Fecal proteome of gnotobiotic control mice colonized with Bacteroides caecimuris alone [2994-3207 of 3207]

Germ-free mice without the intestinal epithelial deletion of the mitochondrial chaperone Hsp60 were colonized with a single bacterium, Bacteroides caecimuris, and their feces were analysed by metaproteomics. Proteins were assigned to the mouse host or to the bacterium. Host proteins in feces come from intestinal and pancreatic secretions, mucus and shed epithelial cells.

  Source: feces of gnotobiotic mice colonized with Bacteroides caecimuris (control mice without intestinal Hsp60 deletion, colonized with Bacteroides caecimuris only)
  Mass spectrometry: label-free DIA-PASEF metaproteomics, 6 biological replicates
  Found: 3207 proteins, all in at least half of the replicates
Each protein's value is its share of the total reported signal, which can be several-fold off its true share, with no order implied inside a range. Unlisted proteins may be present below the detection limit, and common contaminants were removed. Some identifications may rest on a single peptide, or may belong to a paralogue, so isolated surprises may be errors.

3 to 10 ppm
ATPase (A4V03_00280) [A0A1C7GXY3] from Bacteroides caecimuris; Uncharacterized protein (A4V03_00310) [A0A1C7GV90] from Bacteroides caecimuris; tRNA threonylcarbamoyladenosine dehydratase (A4V03_00380) [A0A1C7GXZ7] from Bacteroides caecimuris; DUF5689 domain-containing protein (A4V03_00570) [A0A1C7GWU2] from Bacteroides caecimuris; histidine kinase (A4V03_00995) [A0A1C7GVR5] from Bacteroides caecimuris; Transcriptional regulator (A4V03_01480) [A0A1C7GXT7] from Bacteroides caecimuris; Cell division protein (A4V03_01610) [A0A1C7GVR1] from Bacteroides caecimuris; NTP pyrophosphohydrolase (A4V03_01750) [A0A1C7GW43] from Bacteroides caecimuris; DUF5683 domain-containing protein (A4V03_01905) [A0A1C7GYQ6] from Bacteroides caecimuris; ATPase (A4V03_02150) [A0A1C7GWB0] from Bacteroides caecimuris; DNA helicase UvrB (A4V03_02955) [A0A1C7GWD8] from Bacteroides caecimuris; Zinc-binding protein (A4V03_03105) [A0A1C7GWG6] from Bacteroides caecimuris; Uncharacterized protein (A4V03_03125) [A0A1C7GWR5] from Bacteroides caecimuris.
Sorbitol dehydrogenase (A4V03_03345) [A0A1C7GWV2] from Bacteroides caecimuris; Uncharacterized protein (A4V03_05275) [A0A1C7GXQ2] from Bacteroides caecimuris; Lytic transglycosylase F (A4V03_05805) [A0A1C7H7G1] from Bacteroides caecimuris; ABC transporter ATP-binding protein (A4V03_06350) [A0A1C7H069] from Bacteroides caecimuris; Endonuclease (A4V03_06735) [A0A1C7GY77] from Bacteroides caecimuris; Sialate O-acetylesterase (A4V03_06820) [A0A1C7H1A7] from Bacteroides caecimuris; beta-N-acetylhexosaminidase (A4V03_06885) [A0A1C7GYA3] from Bacteroides caecimuris; Sensor histidine kinase (A4V03_07050) [A0A1C7H0H7] from Bacteroides caecimuris; Trimeric intracellular cation channel family protein (A4V03_07110) [A0A1C7GYE2] from Bacteroides caecimuris; Type IX secretion system protein PorV domain-containing protein (A4V03_07340) [A0A1C7H7E7] from Bacteroides caecimuris; Recombinase (A4V03_07690) [A0A1C7H1P7] from Bacteroides caecimuris; Metal-binding protein (A4V03_08030) [A0A1C7GZ06] from Bacteroides caecimuris; Serine recombinase (A4V03_08075) [A0A1C7H1V7] from Bacteroides caecimuris.
DUF4891 domain-containing protein (A4V03_08495) [A0A1C7H0Q8] from Bacteroides caecimuris; DUF4738 domain-containing protein (A4V03_08660) [A0A1C7H1H1] from Bacteroides caecimuris; K+/H+ antiporter (A4V03_09295) [A0A1C7GZC6] from Bacteroides caecimuris; TolC family protein (A4V03_09360) [A0A1C7GZV4] from Bacteroides caecimuris; 6-bladed beta-propeller (A4V03_09425) [A0A1C7H1U6] from Bacteroides caecimuris; NVEALA protein (A4V03_09440) [A0A1C7GZD7] from Bacteroides caecimuris; Helix-turn-helix domain-containing protein (A4V03_09455) [A0A1C7H1A4] from Bacteroides caecimuris; Uncharacterized protein (A4V03_09730) [A0A1C7GZL9] from Bacteroides caecimuris; Chain-length determining protein (A4V03_09995) [A0A1C7GZT8] from Bacteroides caecimuris; DUF4293 family protein (A4V03_10075) [A0A1C7H234] from Bacteroides caecimuris; Protein SanA (A4V03_10110) [A0A1C7H1N0] from Bacteroides caecimuris; OmpR/PhoB-type domain-containing protein (A4V03_10415) [A0A1C7H315] from Bacteroides caecimuris; Transcriptional regulator (A4V03_10985) [A0A1C7H049] from Bacteroides caecimuris.
Efflux transporter periplasmic adaptor subunit (A4V03_12455) [A0A1C7H096] from Bacteroides caecimuris; DNA-binding response regulator (A4V03_12505) [A0A1C7H0A6] from Bacteroides caecimuris; ATP-grasp domain-containing protein (A4V03_12585) [A0A1C7H0W2] from Bacteroides caecimuris; WYL domain-containing protein (A4V03_12650) [A0A1C7H171] from Bacteroides caecimuris; GDYXXLXY domain-containing protein (A4V03_12735) [A0A1C7H3E0] from Bacteroides caecimuris; Toxin HipA (A4V03_13140) [A0A1C7H5H3] from Bacteroides caecimuris; TonB-dependent receptor (A4V03_13585) [A0A1C7H5L5] from Bacteroides caecimuris; Iron ABC transporter substrate-binding protein (A4V03_13705) [A0A1C7H3G2] from Bacteroides caecimuris; DUF1343 domain-containing protein (A4V03_13800) [A0A1C7H1G7] from Bacteroides caecimuris; RDD family protein (A4V03_14085) [A0A1C7H7U3] from Bacteroides caecimuris; CDP-diacylglycerol--serine O-phosphatidyltransferase (A4V03_14110) [A0A1C7H417] from Bacteroides caecimuris; UPF0102 protein A4V03_14130 (A4V03_14130) [A0A1C7H1W8] from Bacteroides caecimuris; Biotin--[acetyl-CoA-carboxylase] ligase (A4V03_14140) [A0A1C7H3P1] from Bacteroides caecimuris.
asparaginase (A4V03_14615) [A0A1C7H7I5] from Bacteroides caecimuris; DUF4843 domain-containing protein (A4V03_14720) [A0A1C7H3W9] from Bacteroides caecimuris; Glycosyl hydrolase (A4V03_14945) [A0A1C7H7U1] from Bacteroides caecimuris; beta-N-acetylhexosaminidase (A4V03_15000) [A0A1C7H1D4] from Bacteroides caecimuris; Multidrug transporter (A4V03_15085) [A0A1C7H217] from Bacteroides caecimuris; Hydrophobe/amphiphile efflux-1 family RND transporter (A4V03_15090) [A0A1C7H2D1] from Bacteroides caecimuris; Efflux transporter periplasmic adaptor subunit (A4V03_15095) [A0A1C7H270] from Bacteroides caecimuris; Uncharacterized protein (A4V03_15110) [A0A1C7H1F3] from Bacteroides caecimuris; Histidine kinase (A4V03_15150) [A0A1C7H436] from Bacteroides caecimuris; DUF1573 domain-containing protein (A4V03_15440) [A0A1C7H235] from Bacteroides caecimuris; P-type Zn(2+) transporter (A4V03_15625) [A0A1C7H769] from Bacteroides caecimuris; GTP cyclohydrolase (A4V03_15910) [A0A1C7H7K0] from Bacteroides caecimuris; Uncharacterized protein (A4V03_17020) [A0A1C7H5A4] from Bacteroides caecimuris.
Transposase (A4V03_17355) [A0A1C7H3G0] from Bacteroides caecimuris; Lipopolysaccharide biosynthesis protein (A4V03_17645) [A0A1C7H364] from Bacteroides caecimuris; tRNA-dihydrouridine synthase (A4V03_17865) [A0A1C7H5Q9] from Bacteroides caecimuris; Zinc ABC transporter substrate-binding protein (A4V03_18570) [A0A1C7H433] from Bacteroides caecimuris; Uncharacterized protein (A4V03_18835) [A0A1C7H709] from Bacteroides caecimuris; WbqC family protein (A4V03_18850) [A0A1C7H6M4] from Bacteroides caecimuris; Uncharacterized protein (A4V03_19495) [A0A1C7H3J9] from Bacteroides caecimuris; Uncharacterized protein (A4V03_19515) [A0A1C7H6I3] from Bacteroides caecimuris; HTH luxR-type domain-containing protein (A4V03_19870) [A0A1C7H7Q9] from Bacteroides caecimuris; DUF4369 domain-containing protein (A4V03_19935) [A0A1C7H7E4] from Bacteroides caecimuris; Periplasmic beta-glucosidase (A4V03_20080) [A0A1C7H4T8] from Bacteroides caecimuris; Acyl-CoA dehydrogenase family member 11 (Acad11) [Q80XL6] from Mus musculus; Acyl-coenzyme A amino acid N-acyltransferase 1 (Acnat1) [A2AKK5] from Mus musculus.
Guanidino acid hydrolase, mitochondrial (Agmat) [A2AS89] from Mus musculus; Anterior gradient protein 2 homolog (Agr2) [O88312] from Mus musculus; 4-trimethylaminobutyraldehyde dehydrogenase (Aldh9a1) [Q9JLJ2] from Mus musculus; Ankyrin repeat and SAM domain-containing protein 4B (Anks4b) [Q8K3X6] from Mus musculus; AP-2 complex subunit beta (Ap2b1) [Q9DBG3] from Mus musculus; Apolipoprotein D (Apod) [P51910] from Mus musculus; Arginase-2, mitochondrial (Arg2) [O08691] from Mus musculus; Rho guanine nucleotide exchange factor 10-like protein (Arhgef10l) [A2AWP8] from Mus musculus; Actin-related protein 2/3 complex subunit 1B (Arpc1b) [Q9WV32] from Mus musculus; Actin-related protein 2/3 complex subunit 4 (Arpc4) [P59999] from Mus musculus; Plasma membrane calcium-transporting ATPase 1 (Atp2b1) [G5E829] from Mus musculus; ATP synthase F(1) complex subunit delta, mitochondrial (Atp5f1d) [Q9D3D9] from Mus musculus; Malonyl-[acyl-carrier protein] O-methyltransferase (bioC) [A0A1C7GZQ8] from Bacteroides caecimuris.
BRO1 domain-containing protein BROX (Brox) [Q8K2Q7] from Mus musculus; Probable butyrate kinase (buk) [A0A1C7H4D6] from Bacteroides caecimuris; Complement component C9 (C9) [P06683] from Mus musculus; Caspase-7 (Casp7) [P97864] from Mus musculus; Chloride intracellular channel protein 5 (Clic5) [Q8BXK9] from Mus musculus; Lysosomal protective protein (Ctsa) [P16675] from Mus musculus; DNA damage-binding protein 1 (Ddb1) [Q3U1J4] from Mus musculus; Dehydrogenase/reductase SDR family member 7B (Dhrs7b) [Q99J47] from Mus musculus; DNA polymerase IV (dinB) [A0A1C7GVX1] from Bacteroides caecimuris; Desmoglein-2 (Dsg2) [O55111] from Mus musculus; Dual oxidase maturation factor 2 (Duoxa2) [Q9D311] from Mus musculus; EF-hand domain-containing protein D2 (Efhd2) [Q9D8Y0] from Mus musculus; Electron transfer flavoprotein subunit alpha, mitochondrial (Etfa) [Q99LC5] from Mus musculus.
Fatty acid synthase (Fasn) [P19096] from Mus musculus; Four and a half LIM domains protein 1 (Fhl1) [P97447] from Mus musculus; Filamin-A (Flna) [Q8BTM8] from Mus musculus; Vitamin D-binding protein (Gc) [P21614] from Mus musculus; Glutamine--fructose-6-phosphate aminotransferase [isomerizing] 1 (Gfpt1) [P47856] from Mus musculus; Granzyme A (Gzma) [P11032] from Mus musculus; Hypoxanthine-guanine phosphoribosyltransferase (Hprt1) [P00493] from Mus musculus; Interleukin-36 gamma (Il36g) [Q8R460] from Mus musculus; IST1 homolog (Ist1) [Q9CX00] from Mus musculus; T-cell immunomodulatory protein (Itfg1) [Q99KW9] from Mus musculus; Protein ITPRID1 (Itprid1) [Q14B48] from Mus musculus; Delta(14)-sterol reductase LBR (Lbr) [Q3U9G9] from Mus musculus; L-lactate dehydrogenase B chain (Ldhb) [P16125] from Mus musculus.
Mitochondrial proton/calcium exchanger protein (Letm1) [Q9Z2I0] from Mus musculus; Leucyl-cystinyl aminopeptidase (Lnpep) [Q8C129] from Mus musculus; S-adenosylmethionine synthase isoform type-2 (Mat2a) [Q3THS6] from Mus musculus; NADP-dependent malic enzyme (Me1) [P06801] from Mus musculus; E3 ubiquitin-protein ligase MIB1 (Mib1) [Q80SY4] from Mus musculus; Myeloperoxidase (Mpo) [P11247] from Mus musculus; N-acetylglucosamine-1-phosphodiester alpha-N-acetylglucosaminidase (Nagpa) [Q8BJ48] from Mus musculus; NADH dehydrogenase [ubiquinone] 1 alpha subcomplex subunit 9, mitochondrial (Ndufa9) [Q9DC69] from Mus musculus; NADH dehydrogenase [ubiquinone] 1 beta subcomplex subunit 5, mitochondrial (Ndufb5) [Q9CQH3] from Mus musculus; Anaerobic ribonucleoside-triphosphate reductase-activating protein (nrdG) [A0A1C7H366] from Bacteroides caecimuris; Sterol-4-alpha-carboxylate 3-dehydrogenase, decarboxylating (Nsdhl) [Q9R1J0] from Mus musculus; Nuclear migration protein nudC (Nudc) [O35685] from Mus musculus; Obg-like ATPase 1 (Ola1) [Q9CZ30] from Mus musculus.
Ig heavy chain V region MOPC 47A (P01786) from Mus musculus; Pterin-4-alpha-carbinolamine dehydratase (Pcbd1) [P61458] from Mus musculus; Poly(rC)-binding protein 1 (Pcbp1) [P60335] from Mus musculus; ATP-dependent 6-phosphofructokinase, liver type (Pfkl/Pfkp) [P12382] from Mus musculus; Phosphoglycerate mutase 1 (Pgam1) [Q9DBJ1] from Mus musculus; Prohibitin-2 (Phb2) [O35129] from Mus musculus; Placenta-expressed transcript 1 protein (Plet1) [Q8VEN2] from Mus musculus; Phospholipid scramblase 3 (Plscr3) [Q9JIZ9] from Mus musculus; Serum paraoxonase/arylesterase 2 (Pon2) [Q62086] from Mus musculus; Peroxiredoxin-5, mitochondrial (Prdx5) [P99029] from Mus musculus; Protein kinase C delta type (Prkcd) [P28867] from Mus musculus; Release factor glutamine methyltransferase (prmC) [A0A1C7GVM7] from Bacteroides caecimuris; Serine protease 42 (Prss42) [Q8VIF2] from Mus musculus.
26S proteasome regulatory subunit 4 (Psmc1) [P62192] from Mus musculus; Receptor-type tyrosine-protein phosphatase eta (Ptprj) [Q64455] from Mus musculus; Transcriptional regulator protein Pur-beta (Purb) [O35295] from Mus musculus; 7-carboxy-7-deazaguanine synthase (queE) [A0A1C7GWW0] from Bacteroides caecimuris; Ras-related protein Rab-6A (Rab6a/Rab6b) [P35279] from Mus musculus; Ras-related protein Rap-2c (Rap2c) [Q8BU31] from Mus musculus; Transcription factor p65 (Rela) [Q04207] from Mus musculus; Regulator of G-protein signaling 6 (Rgs6) [Q9Z2H2] from Mus musculus; Transforming protein RhoA (Rhoa) [Q9QUI0] from Mus musculus; Rho-related GTP-binding protein RhoB (Rhob/Rhoc/Rhoa) [P62746] from Mus musculus; Large ribosomal subunit protein uL15 (Rpl27a) [P14115] from Mus musculus; Large ribosomal subunit protein uL2 (Rpl8) [P62918] from Mus musculus; Small ribosomal subunit protein eS10 (Rps10) [P63325] from Mus musculus.
Small ribosomal subunit protein uS10 (Rps20) [P60867] from Mus musculus; Small ribosomal subunit protein eS24 (Rps24) [P62849] from Mus musculus; Small ribosomal subunit protein eS7 (Rps7) [P62082] from Mus musculus; Protein S100-A4 (S100a4) [P07091] from Mus musculus; SAM and SH3 domain-containing protein 1 (Sash1) [P59808] from Mus musculus; SH3 domain-binding protein 1 (Sh3bp1) [P55194] from Mus musculus; Excitatory amino acid transporter 3 (Slc1a1) [P51906] from Mus musculus; Sulfate transporter (Slc26a2) [Q62273] from Mus musculus; Proton-coupled amino acid transporter 1 (Slc36a1) [Q8K4D3] from Mus musculus; Sodium/myo-inositol cotransporter 2 (Slc5a11) [Q8K0E3] from Mus musculus; Syntaxin-binding protein 2 (Stxbp2) [Q64324] from Mus musculus; Succinate--CoA ligase [GDP-forming] subunit beta, mitochondrial (Suclg2) [Q9Z2I8] from Mus musculus; Sec-independent protein translocase protein TatA (tatA) [A0A1C7GXI9] from Bacteroides caecimuris.
Transferrin receptor protein 1 (Tfrc) [Q62351] from Mus musculus; Thrombospondin-4 (Thbs4) [Q9Z1T2] from Mus musculus; Toll-like receptor 3 (Tlr3) [Q99MB1] from Mus musculus; Tripeptidyl-peptidase 2 (Tpp2) [Q64514] from Mus musculus; Thioredoxin reductase 2, mitochondrial (Txnrd2) [Q9JLT4] from Mus musculus; Uridine phosphorylase 1 (Upp1) [P52624] from Mus musculus; Vesicle-associated membrane protein 3 (Vamp3/Vamp2) [P63024] from Mus musculus; von Willebrand factor A domain-containing protein 5A (Vwa5a) [Q99KC8] from Mus musculus; UPF0246 protein A4V03_01330 (yaaA) [A0A1C7GUZ4] from Bacteroides caecimuris; 14-3-3 protein eta (Ywhah) [P68510] from Mus musculus; 14-3-3 protein theta (Ywhaq) [P68254] from Mus musculus.

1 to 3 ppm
DUF5009 domain-containing protein (A4V03_00285) [A0A1C7GUH9] from Bacteroides caecimuris; Heparinase (A4V03_04745) [A0A1C7GZ25] from Bacteroides caecimuris; DUF5009 domain-containing protein (A4V03_06815) [A0A1C7H001] from Bacteroides caecimuris; 2'-5' RNA ligase (A4V03_11330) [A0A1C7H2A6] from Bacteroides caecimuris; ABC transporter ATP-binding protein (A4V03_11570) [A0A1C7H0I0] from Bacteroides caecimuris; Uncharacterized protein (A4V03_12855) [A0A1C7H3I3] from Bacteroides caecimuris; alpha-L-rhamnosidase (A4V03_14190) [A0A1C7H428] from Bacteroides caecimuris; Periplasmic beta-glucosidase (A4V03_14795) [A0A1C7H286] from Bacteroides caecimuris; SusC/RagA family TonB-linked outer membrane protein (A4V03_14815) [A0A1C7H559] from Bacteroides caecimuris; histidine kinase (A4V03_15005) [A0A1C7H2D7] from Bacteroides caecimuris; Iron dicitrate transport regulator FecR (A4V03_16815) [A0A1C7H360] from Bacteroides caecimuris; Uncharacterized protein (A4V03_17515) [A0A1C7H5K1] from Bacteroides caecimuris; ADP-ribosylation factor-like protein 1 (Arl1) [P61211] from Mus musculus; Chitinase-like protein 3 (Chil3) [O35744] from Mus musculus; Cysteine sulfinic acid decarboxylase (Csad) [Q9DBE0] from Mus musculus; Eukaryotic translation initiation factor 2 subunit 1 (Eif2s1) [Q6ZWX6] from Mus musculus.
Fibrinogen alpha chain (Fga) [E9PV24] from Mus musculus; Inter-alpha-trypsin inhibitor heavy chain H2 (Itih2) [Q61703] from Mus musculus; U6 snRNA-associated Sm-like protein LSm3 (Lsm3) [P62311] from Mus musculus; Demethylmenaquinone methyltransferase (menG) [A0A1C7GXQ0] from Bacteroides caecimuris; Endolytic murein transglycosylase (mltG) [A0A1C7H0D8] from Bacteroides caecimuris; Myeloid-associated differentiation marker (Myadm) [O35682] from Mus musculus; MYG1 exonuclease (Myg1) [Q9JK81] from Mus musculus; Procollagen C-endopeptidase enhancer 1 (Pcolce) [Q61398] from Mus musculus; ATP-dependent 6-phosphofructokinase, platelet type (Pfkp) [Q9WUA3] from Mus musculus; Large ribosomal subunit protein eL13 (Rpl13) [P47963] from Mus musculus; Large ribosomal subunit protein uL22 (Rpl17) [Q9CPR4] from Mus musculus; Large ribosomal subunit protein eL43 (Rpl37a) [P61514] from Mus musculus; b(0,+)-type amino acid transporter 1 (Slc7a9) [Q9QXA6] from Mus musculus; START domain-containing protein 10 (Stard10) [Q9JMD3] from Mus musculus; Trace amine-associated receptor 8b (Taar8b/Taar8a) [Q5QD06] from Mus musculus; Transgelin (Tagln) [P37804] from Mus musculus.
Protein-glutamine gamma-glutamyltransferase 4 (Tgm4) [Q8BZH1] from Mus musculus; Vacuolar protein sorting-associated protein 35 (Vps35) [Q9EQH3] from Mus musculus.